# Macaca fascicularis ARPC5 – Actin-related protein 2/3 complex subunit 5

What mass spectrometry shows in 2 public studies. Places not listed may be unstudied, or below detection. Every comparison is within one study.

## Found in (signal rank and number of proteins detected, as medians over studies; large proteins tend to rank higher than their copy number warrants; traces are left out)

• spinal cord [rank 1400 of 5200 (1 study)]
• cerebral cortex [rank 2400 of 5300 (1 study)]

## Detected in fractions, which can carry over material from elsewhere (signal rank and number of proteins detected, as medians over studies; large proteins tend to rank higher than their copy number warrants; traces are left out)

• cerebral cortex, synaptosomes [rank 680 of 7900 (1 study)]